== Xyloglucan endotransglucosylase/hydrolase (GLYMA_16G045000), Glycine max ==

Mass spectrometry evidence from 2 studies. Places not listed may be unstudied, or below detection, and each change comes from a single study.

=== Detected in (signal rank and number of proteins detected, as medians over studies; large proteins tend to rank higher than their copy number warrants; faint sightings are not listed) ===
• root [rank 280 of 5500 (1 study)]
• radicle [rank 350 of 3100 (1 study)]

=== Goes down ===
• 50 mM CaCl2 vs water — radicles of germinating soybean seeds — 1.7× (n=3)
• flooding (2 days) vs non-flooded, in wild type — roots including hypocotyl of 4-day-old soybean seedlings, cultivar Enrei — 1.6× (n=3)
• flooding (2 days) vs non-flooded, in mutant line — roots including hypocotyl of 4-day-old soybean seedlings, flooding-tolerant mutant line — 1.8× (n=3)